## L-ascorbate oxidase-like (VIT_18s0001g00470) in Vitis vinifera

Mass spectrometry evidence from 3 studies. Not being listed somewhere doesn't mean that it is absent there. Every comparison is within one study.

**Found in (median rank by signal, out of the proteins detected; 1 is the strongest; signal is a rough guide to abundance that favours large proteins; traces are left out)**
leaf petiole; no. 440 of 3900 (1 study)
leaf petiole (Vitis vinifera with Grapevine red blotch virus); no. 680 of 4000 (1 study)
berry mesocarp; no. 440 of 1400 (1 study)
berry skin; no. 620 of 1000 (1 study)
leaf; no. 1300 of 2300 (1 study)
young leaf (Vitis vinifera with Grapevine red blotch virus); no. 1400 of 2400 (1 study)
young leaf; no. 1500 of 2400 (1 study)
leaf (Vitis vinifera with Grapevine red blotch virus); no. 1600 of 2400 (1 study)

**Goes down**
berry mesocarp of Niagara Rosada grapevine | post-veraison vs pre-veraison | 2.9-fold (n=3)
berry mesocarp of Niagara Rosada grapevine | post-veraison vs veraison | 2.2-fold (n=3)